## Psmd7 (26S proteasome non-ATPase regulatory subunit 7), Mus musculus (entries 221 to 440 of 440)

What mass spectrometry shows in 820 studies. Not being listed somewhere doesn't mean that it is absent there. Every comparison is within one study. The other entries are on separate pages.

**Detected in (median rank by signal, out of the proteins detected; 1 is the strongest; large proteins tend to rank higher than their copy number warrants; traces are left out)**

naive CD4+ T cells | #1000 of 3500 (4 studies, 650 to 3100)
blood plasma | #840 of 2400 (1 study)
colon enterocytes | #660 of 1500 (1 study)
quadriceps muscle | #960 of 3100 (3 studies, 690 to 1100)
colon tuft cells | #500 of 830 (1 study)
B cells | #1300 of 6000 (3 studies, 1200 to 1600)
lacrimal gland | #660 of 1500 (1 study)
late 2-cell embryo | #1300 of 5200 (2 studies, 840 to 1700)
alveolar type 2 cells | #1100 of 3700 (1 study)
skeletal muscle | #990 of 3300 (15 studies, middle half 770 to 1200)
neural retina | #1400 of 6200 (2 studies, 1100 to 1600)
olfactory bulb | #1100 of 3600 (3 studies, 880 to 1600)
cerebral microvessels | #840 of 2300 (1 study)
pulmonary artery smooth muscle cells | #830 of 2200 (1 study)
skin fibroblasts | #1300 of 5400 (1 study)
heart | #1100 of 3600 (33 studies, middle half 890 to 1300)
kidney (Mus musculus with Mouse kidney parvovirus) | #810 of 2100 (1 study)
bone marrow neutrophils | #1100 of 3700 (4 studies, 570 to 1500)
orthotopic ovarian tumor | #550 of 930 (1 study)
cerebellum | #1200 of 4500 (10 studies, middle half 1100 to 1600)
femur | #1400 of 6200 (1 study)
muscle-tendon junction | #1100 of 3400 (1 study)
late 1-cell embryo | #1300 of 5200 (2 studies, 990 to 1600)
skeletal muscle fibers | #740 of 1700 (2 studies, 580 to 900)
cardiac outflow tract | #1500 of 6200 (1 study)
lung | #1400 of 5400 (20 studies, middle half 1100 to 1700)
Th2 cells | #1600 of 7200 (2 studies, 480 to 2700)
brown adipose tissue | #1200 of 4300 (11 studies, middle half 980 to 1400)
oocytes | #990 of 2800 (6 studies, 250 to 1200)
peritoneal macrophages | #1600 of 6800 (1 study)
MH22a cells | #1500 of 6300 (1 study)
cochlea | #680 of 1300 (1 study)
8-cell embryo | #930 of 2400 (3 studies, 760 to 1400)
brain endothelial cells | #1300 of 4300 (5 studies, 1100 to 2000)
B16-F10 cells | #1600 of 7400 (1 study)
peritoneal exudate cells | #1300 of 4700 (1 study)
pelvis | #1500 of 6100 (1 study)
retina | #1200 of 3800 (12 studies, middle half 1100 to 1300)
brain | #1400 of 5000 (43 studies, middle half 990 to 1800)
striatum | #1400 of 5400 (8 studies, middle half 940 to 2000)
cecum | #1300 of 4200 (1 study)
J774A.1 cells | #1500 of 5900 (1 study)
diaphragm | #1500 of 6100 (1 study)
lymph node T cells | #1600 of 7000 (1 study)
4-cell embryo | #880 of 2000 (3 studies, 760 to 1600)
BMA3.1A7 cells | #1500 of 5500 (1 study)
colon secretory progenitor cells | #670 of 1100 (1 study)
heart left ventricle | #1300 of 4200 (5 studies, 600 to 2000)
superior mesenteric artery | #980 of 2400 (1 study)
hippocampus | #1300 of 4100 (46 studies, middle half 1000 to 1500)
1-cell embryo | #890 of 2000 (2 studies, 840 to 950)
KP-1 cells | #1200 of 3600 (1 study)
bone marrow-derived dendritic cells (Mus musculus with Murine coronavirus) | #1000 of 2600 (1 study)
small intestine epithelium | #1300 of 4200 (2 studies, 1200 to 1400)
astrocytes | #1700 of 6800 (2 studies, 1500 to 1800)
peritoneal mast cells | #1400 of 4700 (1 study)
induced regulatory T cells | #1300 of 3800 (1 study)
corpus callosum | #1500 of 5100 (2 studies)
Hoxb8-FL cells | #1100 of 2600 (1 study)
hematopoietic stem cells | #820 of 1500 (3 studies, 730 to 1000)
prostate | #1200 of 3100 (2 studies, 1100 to 1200)
intestinal epithelial cells | #1800 of 7300 (1 study)
2-cell embryo | #910 of 1800 (2 studies, 840 to 980)
cecal submucosal edema | #960 of 2100 (1 study)
cerebral cortex | #1400 of 4500 (15 studies, middle half 1100 to 1600)
subcutaneous white adipose tissue | #1700 of 6100 (3 studies, 1100 to 1800)
medial prefrontal cortex | #1100 of 2400 (1 study)
splenic CD4+ T cells | #890 of 1700 (1 study)
colon epithelial cells | #1500 of 4700 (5 studies, 710 to 3700)
forebrain | #1500 of 4700 (2 studies, 800 to 2200)
skin | #1100 of 2700 (3 studies, 760 to 1200)
cecal contents (microbial community with Mus musculus) | #940 of 1800 (1 study)
muscle | #1300 of 3500 (2 studies, 1200 to 1500)
hepatocytes | #1600 of 5300 (4 studies, 830 to 2000)
E0771 cells | #1800 of 6000 (1 study)
morula | #1100 of 2400 (4 studies, 800 to 1400)
prefrontal cortex | #1700 of 5600 (4 studies, 1500 to 1900)
gastric epithelial cells | #1500 of 4400 (1 study)
glomerular endothelial cells | #1500 of 4000 (1 study)
metaphase II oocytes | #950 of 1600 (1 study)
sciatic nerve | #1700 of 5500 (6 studies, 590 to 2400)
circle of Willis | #1500 of 4000 (1 study)
aortic root | #1200 of 2400 (1 study)
thalamus | #2200 of 8800 (1 study)
motor cortex | #1100 of 2100 (1 study)
liver sinusoidal endothelial cells | #2000 of 6500 (1 study)
colonic mucus | #950 of 1500 (1 study)
subcutaneous adipose tissue | #1900 of 6200 (2 studies, 1300 to 2600)
cardiomyocytes | #1000 of 1800 (3 studies, 610 to 1100)
mesangial cells | #1500 of 3500 (1 study)
RIL-175 cells | #1100 of 1900 (1 study)
lung neutrophils | #1600 of 4000 (2 studies)
synovial fluid | #1100 of 2000 (1 study)
tendon | #1400 of 3000 (2 studies, 1200 to 1600)
calvaria | #1700 of 4600 (1 study)
dentate gyrus | #1600 of 3800 (2 studies, 1300 to 1800)
hippocampal slice culture | #1100 of 1800 (1 study)
Purkinje cells | #1300 of 2600 (1 study)
cortical astrocytes | #1600 of 3900 (2 studies, 830 to 2400)
cortical GFP-negative cells | #1600 of 3900 (2 studies, 1400 to 1900)
liver-recruited macrophages | #1800 of 4600 (1 study)
flexor digitorum brevis muscle | #1100 of 1700 (1 study)
splenic red pulp macrophages | #2100 of 6400 (1 study)
spinal cord | #1600 of 3400 (4 studies, 980 to 2200)
kidney cortex | #1100 of 1700 (2 studies, 1000 to 1200)
cerebrospinal fluid | #1400 of 2800 (1 study)
cultured hippocampal neurons | #1900 of 4400 (1 study)
N9 microglia | #2400 of 6300 (1 study)
sublingual gland | #1900 of 3900 (1 study)
kidney abscess (Mus musculus with Staphylococcus aureus) | #1400 of 2100 (1 study)
urine | #1400 of 2000 (1 study)
submandibular gland | #2000 of 3900 (1 study)
NSC-34 cells | #2600 of 6300 (1 study)
ventral tegmental area | #1900 of 3200 (1 study)
colon epithelium (Mus musculus with Citrobacter rodentium) | #2700 of 6300 (1 study)
intestinal crypts | #2500 of 4100 (1 study)

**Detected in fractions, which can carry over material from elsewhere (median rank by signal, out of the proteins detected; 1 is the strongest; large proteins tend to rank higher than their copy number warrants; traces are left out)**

C2C12 cells, nucleus | #130 of 5800 (1 study)
kidney, nuclear extract | #250 of 7200 (1 study)
lung, nuclear extract | #310 of 7400 (1 study)
liver, nuclear extract | #300 of 6500 (1 study)
cortical neurons, membranes | #170 of 1900 (1 study)
J774 macrophages, light membranes | #220 of 3100 (1 study)
bone marrow, cytoplasm | #390 of 7300 (1 study)
macrophages, ribosomes | #190 of 1400 (1 study)
small intestinal epithelial cells, cytosol | #370 of 4900 (1 study)
hippocampus, cytosol | #500 of 7800 (1 study)
neocortex, 80S ribosomes | #280 of 2200 (1 study)
embryonic stem cells, cytosol | #360 of 3300 (1 study)
mesothelial cells, cytosol | #410 of 4200 (1 study)
skeletal muscle, soluble fraction | #350 of 3100 (1 study)
cerebral cortex, cytosol | #580 of 8200 (1 study)
embryonic tissues, ribosomes | #160 of 570 (1 study)
cortical neuron neurites, neurites | #450 of 4500 (1 study)
cortical neuron soma, soma | #520 of 5800 (1 study)
C2C12 cells, cytoplasm | #590 of 6900 (1 study)
liver, extracellular vesicles | #260 of 1400 (1 study)
stem cells, chromatin | #520 of 4300 (1 study)
embryonic stem cells, ribosome-associated proteins | #220 of 730 (1 study)
MC3T3-E1 cells, matrix vesicles | #360 of 1600 (1 study)
embryonic fibroblasts, cytoplasm | #400 of 2000 (1 study)
gonadal white adipocytes, culture medium | #820 of 6900 (1 study)
skeletal muscle, insoluble fraction | #420 of 1800 (1 study)
prostate dorsolateral lobe, extracellular matrix | #350 of 1200 (1 study)
iKras PDAC cells, OOPS organic phase | #550 of 2800 (1 study)
brain endothelial cells, culture medium | #470 of 2000 (1 study)
brain microvessels, microvascular fragments | #1000 of 9100 (1 study)
embryonic stem cells, nucleus | #790 of 5400 (2 studies, 310 to 1300)
embryonic fibroblasts, membranes | #660 of 3700 (1 study)
dental epithelium, nucleus | #480 of 2000 (1 study)
hepatic stellate cells, cytosol | #610 of 3100 (1 study)
bone marrow neutrophils, neutrophil extracellular traps (Mus musculus with SFTS virus) | #710 of 4200 (1 study)
liver, post-nuclear supernatant | #680 of 3800 (1 study)
bone marrow neutrophils, neutrophil extracellular traps | #750 of 4600 (1 study)
Engelbreth-Holm-Swarm sarcoma, extracellular matrix | #450 of 1600 (1 study)
liver, membranes | #680 of 3500 (1 study)
pancreatic cancer cells, culture medium | #620 of 2800 (1 study)
heart left ventricle, soluble fraction | #880 of 5500 (1 study)
liver, cytoplasm | #980 of 6600 (1 study)
cortical cultures, culture medium (Mus musculus with Human alphaherpesvirus 1) | #620 of 2600 (1 study)
inferior colliculus, synaptosome-enriched P2 fraction | #850 of 4700 (1 study)
cerebral cortex, synaptosomes | #1100 of 8100 (1 study)
brain endothelial cells, extracellular vesicles | #920 of 4900 (1 study)
9091 pancreatic cancer cells, culture medium | #690 of 2700 (1 study)
intestinal organoids, mitochondria | #710 of 2700 (1 study)
astrocytes, culture medium | #800 of 3400 (1 study)
T-cell blasts, exosomes | #780 of 3100 (1 study)
heart, membranes | #890 of 3800 (2 studies, 660 to 1100)
mesothelial cells, membranes | #1100 of 6000 (1 study)
8661 pancreatic cancer cells, culture medium | #750 of 2600 (1 study)
small intestinal epithelial cells, membranes | #1200 of 6400 (1 study)
liver, nucleus | #820 of 2800 (1 study)
hippocampus, synaptosomes | #1400 of 8100 (1 study)
pancreas, soluble fraction | #1000 of 4000 (1 study)
retina photoreceptor segments, photoreceptor segments | #880 of 3000 (1 study)
T-cell blasts, T-cell immunological synaptosomes | #920 of 3300 (1 study)
primary myoblasts, cytoplasm | #1000 of 3800 (1 study)
GT1-7 cells, light organelle pellet | #950 of 3500 (1 study)
retina outer nuclear layer, outer nuclear layer | #930 of 3200 (1 study)
gastrocnemius muscle, soluble fraction | #1100 of 4300 (1 study)
MH-S cells, extracellular vesicles | #1100 of 4300 (1 study)
bone marrow, membranes | #1700 of 8500 (1 study)
retina, membranes | #1200 of 4200 (1 study)
embryonic stem cells, chromatin | #2300 of 7900 (1 study)

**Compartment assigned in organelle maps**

proteasome | kidney, liver, tibialis anterior muscle, E14TG2a cells
cytosol | RAW264.7 cells

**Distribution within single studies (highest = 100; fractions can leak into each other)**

liver 100, brain 51, kidney 49
thymus 100, lung 83, spleen 79, kidney 34
paw skin 100, dorsal root ganglion 6, sciatic nerve 4, dorsal spinal cord 3
fractions of neural stem cells: cytosol 100, whole 57, nucleus 14
fractions of 4T1 cells: 2800 g pellet 100, small extracellular vesicles 95, large extracellular vesicles 88, blebbisomes 54, down to motile vesicles 9

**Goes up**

aorta segments of adult male Ldlr-/- mice | angiotensin II infusion vs saline | 1.9x (n=48)
primary B cells from mouse lymph nodes, activated in culture | LPS + IL-4 stimulation vs naive | 1.6x (n=3)
splenic CD23+ B cells from mice, purified and stimulated in vitro | TLR9 ligand added vs none, in wild-type B cells stimulated with anti-IgM and anti-CD40 | 1.4x (n=4)
splenic CD23+ B cells from mice, purified and stimulated in vitro | TLR9 ligand added vs none, in Rock1 knockout B cells stimulated with anti-IgM and anti-CD40 | 1.4x (n=4)
sorted CD45-intermediate B220-intermediate IgM-negative pro- and pre-B cell precursors from bone marrow of mice | leukemia with heterozygous mutant IL7R vs control pro/pre-B cells | 1.6x (n=3)
CD8+ T cells from wild-type mice | CD3/CD28 stimulation for 48 h vs not stimulated, Foxk1 knockout | 1.8x (n=4)
cytoplasmic fraction of livers from 3-month-old C57BL/6 mice | hepatocyte-specific Atg7 knockout vs control | 1.6x

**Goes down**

mouse Ba/F3 cells expressing FLT3-ITD with the insertion in the juxtamembrane domain | quizartinib (24 h) vs untreated | 2.1x (n=4)
brain of C57BL/6J mice | 4 weeks vs 1 week of age | 1.5x (n=9)
matrix vesicles isolated from extracellular matrix of MC3T3-E1 mouse osteoblast cultures | day 21 vs day 7 of osteogenic differentiation | 2.6x (n=3)
oocytes isolated from mouse ovaries | postnatal day 5 vs day 2 | 1.5x (n=6)
triceps muscle of mice | exercise training vs sedentary | 1.7x (n=5)

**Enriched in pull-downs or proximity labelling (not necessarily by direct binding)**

immunoprecipitates from the cytoplasmic fraction of mouse B16 melanoma cells | anti-EZH2 pull-down vs IgG control | 2.1x (n=3)
streptavidin pull-downs of V5-FZD4-BioID from mouse bEnd.3 brain endothelial cells vs streptavidin pull-downs of GFP-BioID from mouse bEnd.3 brain endothelial cells | FZD4-BioID pull-down vs GFP-BioID pull-down | 3.3x (n=2)
immunoprecipitates from lysed sciatic dorsal root ganglia of adult mice | AMPK-alpha pull-down vs normal IgG pull-down, after sham injury | 22x (n=2)
immunoprecipitates from lysed sciatic dorsal root ganglia of adult mice | AMPK-alpha pull-down vs normal IgG pull-down, after sciatic nerve axotomy | 15x (n=2)
anti-FLAG pull-downs from Eif4a2-knockout mouse embryonic stem cells | FLAG-Eif4a2 PTC pull-down vs empty FLAG vector | 2.3x (n=3)
pull-downs with avidin beads from mouse liver lysate | RACK2 pull-down vs beads without RACK2 | 2.9x (n=2)
pull-downs with biotinylated peptides from sciatic nerve axoplasm of mice | R3 peptide pull-down vs A3 control peptide pull-down | quantified only in R3 peptide (n=3)

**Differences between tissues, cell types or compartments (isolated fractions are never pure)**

extracellular vesicles from mouse 4T1 breast cancer cells | MoVes vs small EVs | 8.7x lower (n=3)
extracellular vesicles from mouse 4T1 breast cancer cells | MoVes vs large EVs | 10x lower (n=3)
Mus musculus | brain capillary fraction vs whole brain lysate | 2.7x lower (n=4)
Mus musculus | isolated brain endothelial cells vs full brain tissue | 1.5x lower (n=4)
Mus musculus | dorsal spinal cord vs dorsal root ganglia | 1.8x lower (n=6)
Mus musculus | liver vs brain | 1.9x higher (n=2)
Mus musculus | liver vs brain | 1.7x higher (n=2)
Mus musculus | lung vs kidney | 2x higher (n=3)
mouse neural stem cells | nucleus vs whole cell input | 4x lower (n=4)
mouse neural stem cells | nucleus vs cytosol | 7.2x lower (n=4)
Mus musculus T-cell blasts | TIS vs parental cell lysate | 2.9x lower (n=3)